Rattus norvegicus Ifit1 – Interferon-induced protein with tetratricopeptide repeats 1

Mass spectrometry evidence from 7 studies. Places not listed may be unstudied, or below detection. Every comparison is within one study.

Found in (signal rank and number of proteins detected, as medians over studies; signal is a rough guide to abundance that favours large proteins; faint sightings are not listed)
- cerebrospinal fluid  #560 of 990 (1 study)
- cardiomyocytes  #1500 of 5500 (1 study)
- heart  #2200 of 4600 (1 study)
- liver  #2400 of 4100 (1 study)
- NR8383 cells  #3600 of 6000 (1 study)

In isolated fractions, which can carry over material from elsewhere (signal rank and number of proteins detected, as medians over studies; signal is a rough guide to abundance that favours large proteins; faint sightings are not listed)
- liver, microsomes  #1200 of 5400 (1 study)

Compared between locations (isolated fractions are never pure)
- femoral bone tissue of rats | defect callus with scaffold vs contralateral bone, diabetic rats, 21 days | 1.8x lower (n=4)